## Mus musculus Mlycd (Malonyl-CoA decarboxylase, mitochondrial)

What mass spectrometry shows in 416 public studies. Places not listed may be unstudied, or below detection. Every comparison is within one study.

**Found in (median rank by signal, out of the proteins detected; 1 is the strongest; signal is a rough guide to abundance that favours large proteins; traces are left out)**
- left ventricle — no. 490 of 4700 (6 studies, 400 to 860)
- right ventricle — no. 520 of 4800 (4 studies, 410 to 850)
- adipose tissue — no. 670 of 6500 (1 study)
- cardiomyocytes — no. 370 of 1800 (3 studies, 280 to 460)
- heart infarct border zone — no. 490 of 2900 (1 study)
- kidney tubules — no. 760 of 6100 (2 studies, 730 to 800)
- heart left ventricle — no. 540 of 2500 (8 studies, middle half 470 to 620)
- heart — no. 640 of 3400 (35 studies, middle half 550 to 750)
- left atrium — no. 820 of 5300 (2 studies, 490 to 1200)
- brown adipose tissue — no. 710 of 3800 (12 studies, middle half 670 to 850)
- right atrium — no. 880 of 5500 (2 studies, 490 to 1300)
- hepatocytes — no. 780 of 3900 (5 studies, 460 to 2700)
- skeletal muscle fibers — no. 560 of 1800 (1 study)
- liver — no. 960 of 4800 (91 studies, middle half 810 to 1200)
- gastric epithelial cells — no. 940 of 4400 (1 study)
- kidney — no. 1200 of 5100 (26 studies, middle half 1000 to 1400)
- mini-oocytes — no. 1300 of 6000 (1 study)
- soleus muscle — no. 1100 of 4500 (6 studies, 940 to 1200)
- diaphragm — no. 1400 of 6100 (1 study)
- gonadal adipose tissue — no. 1500 of 6400 (1 study)
- NSC-34 cells — no. 1500 of 6300 (1 study)
- primary hepatocytes — no. 1400 of 4900 (2 studies, 850 to 1900)
- quadriceps muscle — no. 1100 of 3100 (3 studies, 960 to 2400)
- 2-cell embryo — no. 960 of 2200 (1 study)
- pancreas — no. 1700 of 7000 (3 studies, 1300 to 1700)
- 1-cell embryo — no. 1000 of 2500 (1 study)
- visceral adipose tissue — no. 2000 of 8700 (1 study)
- subcutaneous adipose tissue — no. 2000 of 8700 (1 study)
- colon epithelial cells — no. 1700 of 5800 (4 studies, 1600 to 2000)
- oocytes — no. 1400 of 3600 (5 studies, 1200 to 2500)
- dentate gyrus — no. 1600 of 4700 (1 study)
- sperm — no. 1600 of 4200 (3 studies, 880 to 2500)
- small intestine — no. 1900 of 6000 (2 studies, 1900 to 2000)
- MIN6 cells — no. 2300 of 8300 (1 study)
- colon epithelium (Mus musculus with Citrobacter rodentium) — no. 2000 of 6300 (1 study)
- skeletal muscle — no. 1600 of 3700 (10 studies, middle half 1400 to 1700)
- kidney cortex — no. 1100 of 1700 (1 study)
- reprogrammed hepatocytes — no. 1600 of 3800 (1 study)
- proximal colon — no. 2000 of 5900 (1 study)
- intestinal crypts — no. 1700 of 4100 (1 study)
- liver-recruited macrophages — no. 1800 of 4600 (1 study)
- large intestine — no. 2300 of 7300 (1 study)
- muscle — no. 1600 of 3500 (2 studies, 1200 to 2000)
- cortical astrocytes — no. 2200 of 6500 (1 study)
- cortex — no. 2200 of 6700 (1 study)
- splenic red pulp macrophages — no. 2200 of 6400 (1 study)
- distal colon — no. 2200 of 6000 (1 study)
- oocytes and preimplantation embryos — no. 1400 of 2600 (1 study)
- blastocyst — no. 1800 of 4200 (1 study)
- hypothalamus — no. 2300 of 6300 (5 studies, 1900 to 3300)
- MII oocytes — no. 2100 of 5200 (3 studies, 1100 to 3400)
- tibialis anterior muscle — no. 1500 of 2500 (2 studies, 1200 to 1700)
- gastrocnemius muscle — no. 1700 of 3400 (5 studies, 520 to 2100)
- full-grown oocytes — no. 1700 of 3200 (2 studies, 1500 to 1900)
- brain endothelial cells — no. 2100 of 4900 (4 studies, 1000 to 3200)
- midbrain — no. 2200 of 5100 (1 study)
- lung — no. 2400 of 6000 (14 studies, middle half 2000 to 2800)
- N9 microglia — no. 2400 of 6300 (1 study)
- B cells — no. 2400 of 6000 (3 studies, 1800 to 4200)
- thalamus — no. 3000 of 8800 (1 study)
- submandibular gland — no. 2000 of 3900 (1 study)
- glomerulus — no. 2500 of 6300 (3 studies, 1300 to 3900)
- pancreatic islets — no. 2500 of 5900 (5 studies, 800 to 3800)
- stomach — no. 2800 of 7700 (3 studies, 1400 to 4100)
- sublingual gland — no. 2000 of 3900 (1 study)
- astrocytes — no. 2600 of 6200 (1 study)
- prefrontal cortex — no. 2500 of 5600 (4 studies, 1800 to 2600)
- thoracic aorta — no. 3000 of 7900 (1 study)
- gonadal white adipocytes — no. 2900 of 7600 (1 study)
- podocytes — no. 2900 of 7400 (1 study)
- aorta — no. 2300 of 4400 (3 studies, 2100 to 3300)
- nucleus accumbens — no. 2500 of 5400 (1 study)
- alveolar type 2 cells — no. 2100 of 3700 (1 study)
- 8-cell embryo — no. 2200 of 3900 (2 studies, 1100 to 3300)
- marginal zone B cells — no. 2400 of 4900 (1 study)
- splenic marginal zone B cells — no. 2400 of 4900 (1 study)
- intestinal epithelial cells — no. 3000 of 7300 (1 study)
- peritoneal macrophages — no. 2900 of 6800 (1 study)
- activated CD4+ T cells — no. 2500 of 4800 (1 study)
- cerebellum — no. 2900 of 6600 (5 studies, 2200 to 4400)
- cerebral cortex — no. 2900 of 6800 (7 studies, 1800 to 4000)
- glomeruli — no. 3500 of 9700 (1 study)
- 4-cell embryo — no. 2200 of 3600 (2 studies, 970 to 3400)
- spleen — no. 3300 of 8100 (7 studies, 1700 to 5700)
- hippocampus — no. 2800 of 5900 (16 studies, middle half 2400 to 3400)
- spleen B cells — no. 2800 of 5900 (2 studies, 2800 to 2900)
- late 2-cell embryo — no. 2700 of 5200 (2 studies, 2000 to 3500)
- IMG microglial cells — no. 3400 of 8100 (1 study)
- ileum — no. 3000 of 6100 (1 study)
- CD4+ T cells — no. 3200 of 7100 (3 studies, 2800 to 3400)
- hippocampal neurons — no. 3300 of 7300 (2 studies, 3200 to 3400)
- primary neurons — no. 3700 of 9200 (1 study)
- brain — no. 3000 of 6000 (24 studies, middle half 2400 to 3400)
- intestinal organoids — no. 2800 of 5300 (2 studies, 2600 to 3100)
- kidney glomerulus — no. 3700 of 8800 (1 study)
- morula — no. 2600 of 4300 (2 studies, 1500 to 3700)
- small intestine epithelium — no. 2800 of 4900 (1 study)
- colon — no. 3700 of 8200 (4 studies, 1100 to 4500)
- fibroblasts — no. 3600 of 7900 (1 study)
- striatum — no. 3100 of 5400 (6 studies, 2700 to 3800)
- MutuDC cells — no. 3400 of 6400 (1 study)
- microglia — no. 3400 of 6700 (6 studies, 1600 to 4100)
- cultured hippocampal neurons — no. 2800 of 4400 (1 study)
- epididymal white adipose tissue — no. 3200 of 5500 (4 studies, 1500 to 3300)
- cultured microglia — no. 3600 of 7000 (1 study)
- retina — no. 3600 of 6700 (4 studies, 3100 to 5300)
- neuroblastoma tumor — no. 3900 of 8200 (2 studies, 3500 to 4400)
- subcutaneous white adipose tissue — no. 3400 of 6100 (3 studies, 1500 to 3400)
- neural retina — no. 3200 of 5300 (1 study)
- alveolar macrophages — no. 2800 of 4000 (1 study)
- Neuro-2a cells — no. 3800 of 7200 (2 studies, 3400 to 4200)
- forebrain — no. 3900 of 7600 (1 study)
- activated B cells — no. 4000 of 7800 (2 studies, 3100 to 4800)
- naive CD4+ T cells — no. 3100 of 4500 (1 study)
- lung tumor — no. 3400 of 5500 (1 study)
- Paneth cells (Mus musculus with Salmonella enterica) — no. 3100 of 4600 (1 study)
- lung fibroblasts — no. 3900 of 7100 (1 study)
- hepatoma cells — no. 4400 of 8600 (1 study)
- cortical neurons — no. 3900 of 6900 (3 studies, 3500 to 4300)
- dorsal root ganglion — no. 4200 of 7900 (3 studies, 2400 to 5200)
- jejunum — no. 4300 of 7600 (2 studies, 3500 to 5000)
- BV-2 cells — no. 4400 of 8100 (1 study)
- Ba/F3 cells — no. 3800 of 5700 (1 study)
- embryonic fibroblasts — no. 4600 of 8200 (5 studies, 4000 to 5900)
- preosteoclasts — no. 3800 of 5600 (1 study)
- spinal cord macrophages — no. 4600 of 8400 (1 study)
- ovary — no. 4200 of 6900 (2 studies, 3900 to 4600)
- AML cells — no. 3800 of 5600 (1 study)
- bone marrow-derived macrophages — no. 4100 of 6400 (4 studies, 3500 to 4400)
- sciatic nerve — no. 4400 of 7100 (2 studies, 4300 to 4400)
- testis — no. 4600 of 7800 (4 studies, 3800 to 5300)
- round spermatids — no. 4400 of 7000 (1 study)
- bone marrow inflammatory monocytes — no. 4300 of 6700 (1 study)
- intestine — no. 4600 of 7600 (3 studies, 3000 to 4700)
- cardiac outflow tract — no. 4200 of 6200 (1 study)
- bone marrow — no. 4700 of 7600 (2 studies, 3300 to 6100)
- cytotoxic T cells — no. 4500 of 6800 (3 studies, 4400 to 4600)
- CD8+ T cells — no. 4500 of 6800 (4 studies, 4200 to 4600)
- C2C12 cells — no. 4700 of 7200 (1 study)
- blood progenitor cells — no. 5300 of 8300 (1 study)
- B16-F10 cells — no. 5100 of 7400 (1 study)

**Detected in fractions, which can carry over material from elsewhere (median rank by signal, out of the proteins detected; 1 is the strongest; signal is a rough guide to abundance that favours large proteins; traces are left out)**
- GT1-7 cells, mitochondria — no. 190 of 3400 (1 study)
- primary hepatocytes, insoluble fraction — no. 320 of 2200 (1 study)
- heart, mitochondria — no. 240 of 1100 (6 studies, 200 to 290)
- brown adipose tissue, mitochondria — no. 240 of 1200 (5 studies, 160 to 360)
- heart, membranes — no. 550 of 4900 (1 study)
- kidney, mitochondria — no. 320 of 1600 (1 study)
- liver, mitochondria — no. 380 of 2200 (5 studies, 290 to 600)
- heart left ventricle, soluble fraction — no. 510 of 3800 (1 study)
- liver, cytoplasm — no. 750 of 6600 (1 study)
- striatum synaptosomes, synaptosomes — no. 700 of 2500 (1 study)
- kidney, extracted fraction — no. 670 of 2300 (1 study)
- liver, nuclear extract — no. 1200 of 6500 (1 study)
- kidney, nuclear extract — no. 1900 of 7200 (1 study)
- hippocampus, synaptosomes — no. 2300 of 8100 (1 study)
- cerebral cortex, synaptoneurosomes — no. 2500 of 8600 (1 study)
- brain microvessels, microvascular fragments — no. 2700 of 9100 (1 study)

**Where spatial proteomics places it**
- mitochondrion — cortical neurons, liver

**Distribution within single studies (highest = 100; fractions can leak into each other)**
- right ventricle 100, left ventricle 70, left atrium 31, right atrium 28
- liver 100, kidney 78, brain 30
- kidney 100, lung 9, spleen 5, thymus 1
- liver 100, kidney 84, brain 33
- heart 100, liver 53, kidney 37, stomach 33, down to bone marrow 9
- dorsal spinal cord 100, dorsal root ganglion 61, sciatic nerve 38, paw skin 24

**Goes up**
- rapamycin vs no rapamycin, both with anti-IgM + anti-CD40 + IL-4 — primary B cells from mouse lymph nodes, activated in culture — 2.8x (n=3)
- MYCi361 vs untreated, both activated — primary B cells from mouse lymph nodes — 1.6x (n=3)
- voluntary wheel running vs sedentary, female mice at ZT4 — biceps femoris muscle of young mice — 1.6x (n=3)
- 4 weeks vs 1 week of age — brain of C57BL/6J mice — 2.2x (n=9)
- cold (6 °C) for 7 days vs thermoneutrality (30 °C) — crude mitochondrial fraction from brown adipose tissue of adult mice — 1.6x (n=3)
- 12 weeks high-fat diet vs chow diet, in wild type — brown adipose tissue of mice — 1.9x (n=4)
- CYLD-deficient vs wild-type, day 3 of reprogramming — mouse embryonic fibroblasts and early iPSC colonies during reprogramming with Yamanaka factors — 2x (n=3)
- Ctu1 knockout vs control, both with 50 nM rapamycin — mouse EPP2 pancreatic cancer cells with doxycycline-induced Cas9 — 4.3x (n=5)
- Elp3 knockout vs control, both with 50 nM rapamycin — mouse EPP2 pancreatic cancer cells with doxycycline-induced Cas9 — 2.7x (n=5)
- 50 nM rapamycin (40 h) vs DMSO in Ctu1 knockout cells — mouse EPP2 pancreatic cancer cells with doxycycline-induced Cas9 — 1.9x (n=5)
- 50 nM rapamycin (40 h) vs DMSO in Elp3 knockout cells — mouse EPP2 pancreatic cancer cells with doxycycline-induced Cas9 — 2x (n=5)
- COX10 knockout vs wild type — gastrocnemius muscle of adult male mice — 2.7x (n=3)
- differentiated enterocyte-like state (Wnt inhibition with IWP-2) vs crypt-like state (Wnt stimulation with CHIR99021) — mini-gut organoids grown from mouse Lgr5+ intestinal stem cells in Matrigel — 2.7x (n=3)
- differentiated (Wnt inhibition, IWP-2) vs crypt-like (Wnt stimulation, CHIR99021) — mini-gut organoids grown in Matrigel from mouse Lgr5+ intestinal stem cells — 2.6x (n=3)
- 4 weeks vs 1 week of age — kidney of C57BL/6J mice — 3.1x (n=10)
- IMT vs vehicle, both on a high-fat diet — liver tissue of adult male C57BL/6N mice on a high-fat diet — 2.1x (n=3)
- lanifibranor (30 mg/kg, 21 days) vs vehicle — liver of female Lal-/- (lysosomal acid lipase-deficient) mice — 2.4x (n=4)
- p62 T352A knock-in vs p62 wild type, both with hepatocyte Atg7 knockout — cytoplasmic fraction of livers from 3-month-old C57BL/6 mice — 1.5x
- 4F mini-oocytes (day 21) vs in vivo fully grown oocytes — oocyte-like cells (mini-oocytes) induced in culture from mouse embryonic stem cells vs fully grown oocytes collected from ovaries of mice — 2.3x (n=3)
- 8F mini-oocytes (day 21) vs in vivo fully grown oocytes — oocyte-like cells (mini-oocytes) induced in culture from mouse embryonic stem cells vs fully grown oocytes collected from ovaries of mice — 2.2x (n=3)
- 24 h 2D culture of primary hepatocytes vs whole liver — primary hepatocytes isolated from liver of adult male C57BL/6NTac mice and 2D-cultured vs liver of adult male C57BL/6NTac mice — 2.5x (n=8)
- voluntary wheel running vs sedentary, female mice at ZT16 — quadriceps muscle of young mice — 1.6x (n=3)
- cold (5 °C) vs thermoneutral (30 °C), 3 weeks — subcutaneous white adipose tissue of male C57BL/6J mice — 4.1x (n=5)
- exercise training vs sedentary — triceps muscle of mice — 1.7x (n=5)
- 5% protein vs 20% protein diet, both high-carbohydrate, wild type — white adipose tissue of mice — 2.2x (n=4)

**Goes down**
- LPS + IL-4 stimulation vs naive — primary B cells from mouse lymph nodes, activated in culture — 2x (n=3)
- activated vs naive — primary B cells from mouse lymph nodes — 3.5x (n=3)
- LPS and IL-4 (24 h) vs naive — CD19+ B cells sorted from lymph nodes of adult C57BL/6 mice — 1.9x (n=3)
- TLR9 ligand added vs none, in wild-type B cells stimulated with anti-IgM and anti-CD40 — splenic CD23+ B cells from mice, purified and stimulated in vitro — 1.6x (n=4)
- TLR9 ligand added vs none, in Rock1 knockout B cells stimulated with anti-IgM and anti-CD40 — splenic CD23+ B cells from mice, purified and stimulated in vitro — 1.7x (n=4)
- anti-CD40 (40 h) vs naive — B cells purified from lymph nodes of adult C57BL/6 mice — 1.6x (n=3)
- anti-CD40 + IL-4 (40 h) vs naive — B cells purified from lymph nodes of adult C57BL/6 mice — 2.2x (n=3)
- anti-IgM (40 h) vs naive — B cells purified from lymph nodes of adult C57BL/6 mice — 3.4x (n=3)
- anti-IgM + anti-CD40 (40 h) vs naive — B cells purified from lymph nodes of adult C57BL/6 mice — 4.4x (n=3); this study has 2 more such comparisons
- blastocyst vs full-grown oocyte — blastocysts from C57BL/6J female x PWK/PhJ male mice, cultured in vitro from 8-cell embryos vs full-grown oocytes of C57BL/6J female mice — 2.3x (n=2)
- Compound 27 Elovl1 inhibitor (5 days) vs vehicle — cytoplasmic fraction of bone marrow cells from INR leukemic mice co-cultured with bone marrow endothelial cells — 1.7x (n=3)
- CD3/CD28 stimulation for 48 h vs not stimulated, Foxk1 knockout — CD8+ T cells from wild-type mice — 2.4x (n=4)
- Citrobacter rodentium infection (14 days) vs uninfected, in epithelial Dhps-deleted mice — isolated colonic epithelial cells of mice — 5x (n=3)
- epithelial Dhps deletion vs floxed control, both infected with Citrobacter rodentium — isolated colonic epithelial cells of mice — 4.2x (n=3)
- wild-type C. rodentium-attached cells (6 dpi) vs uninfected — EpCAM+ colonic epithelial cells sorted from distal colon of C57BL/6 mice — 1.9x (n=3)
- CRM12 C. rodentium-attached cells (6 dpi) vs uninfected — EpCAM+ colonic epithelial cells sorted from distal colon of C57BL/6 mice — 1.7x (n=3)
- Usp30 knockout vs wild type, IL-2 maintained — in vitro activated cytotoxic T lymphocytes from mouse, maintained in IL-2 — 16x (n=4)
- day 3 vs day 0 of reprogramming, wild-type — mouse embryonic fibroblasts and early iPSC colonies during reprogramming with Yamanaka factors — 3.2x (n=3)
- medium from Atg7 knockout adipocytes vs medium from wild type adipocytes, both on high-fat diet — medium conditioned for 24 h by gonadal white adipose tissue adipocytes from high-fat-diet-fed mice — 1.6x (n=4)
- MCD knockout vs wild type — heart of mice — 4.5x (n=3)
- heterozygous Chchd10 mutant knock-in vs wild type — heart tissue of mice — 1.6x (n=4)
- AAV wild-type Rbm20 vs PBS, in wild-type mice — hearts of mice — 1.3x (n=4)
- LPS (24 h) vs untreated, in wild type cells — immortalized adult-derived mouse microglial (IMG) cells — 1.6x (n=3)
- wild-type Citrobacter rodentium infection vs uninfected — intestinal epithelial cells isolated from the colon of mice — 1.4x (n=2)
- unilateral ureteral obstruction vs sham operation — kidney of adult mice — 110x (n=5)
- hepatocyte Tsc1 knockout with RagA GTP vs wild type — livers of adult female mice after 24 h fasting — 1.6x (n=4)
- IgE and IL-4 vs untreated — cultured primary mouse mast cells — 1.6x (n=4)
- IL-4 and IL-33 vs untreated — cultured primary mouse mast cells — 1.8x (n=4)
- IgE, IL-4 and IL-33 vs untreated — cultured primary mouse mast cells — 1.6x (n=4)
- Ndufs4 knockout vs non-targeting control — allograft tumors of mouse melanoma cells grown in C57BL/6 mice — 1.5x (n=4)
- Pkp2 conditional knockout vs control — right ventricle of mice — 1.5x (n=5)
- smooth muscle-specific LRP1 knockout vs wild type — superior mesenteric artery of 14-week-old mice — quantified only in wild type (n=4)
- Mov10l1 conditional knockout vs littermate control — testes of adult mice — 2.2x (n=5)

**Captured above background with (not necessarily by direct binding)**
- DBT antibody IP vs IgG IP, wild-type mice — anti-DBT immunoprecipitates from heart lysates of mice — quantified only in DBT IP WT (n=3)
- BMAL1 pull-down vs IgG, nucleolar fraction at ZT20 — pull-downs from nucleolar fractions of livers of wild-type mice vs pull-downs from pooled nucleoplasmic and nucleolar fractions of livers of wild-type mice — 2.4x (n=4)

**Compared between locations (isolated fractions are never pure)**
- MoVes vs small EVs — extracellular vesicles from mouse 4T1 breast cancer cells — 27x higher (n=3)
- MoVes vs large EVs — extracellular vesicles from mouse 4T1 breast cancer cells — 4.7x higher (n=3)
- dorsal spinal cord vs dorsal root ganglia — Mus musculus — 1.7x higher (n=6)
- heart vs skeletal muscle mitochondria, fed — Mus musculus mitochondria — 7.4x higher (n=5)
- kidney vs brain — Mus musculus — 2.6x higher (n=2)
- kidney vs brain — Mus musculus — 2.5x higher (n=2)
- kidney vs liver, ZT4 — Mus musculus nuclear extract — 1.9x lower (n=3)
- left atrium vs left ventricle — heart tissue of mice — 2.2x lower (n=3)
- liver vs brain — Mus musculus — 3.3x higher (n=2)
- liver vs brain — Mus musculus — 3x higher (n=2)
- lung vs kidney — Mus musculus — 13x lower (n=3)
- lung vs liver, ZT7 — Mus musculus nuclear extract — 3.9x lower (n=3)
- lung vs liver, ZT10 — Mus musculus nuclear extract — 6.7x lower (n=3)
- right atrium vs right ventricle — heart tissue of mice — 3.5x lower (n=3)
- thymus vs spleen — Mus musculus — 4.3x lower (n=3)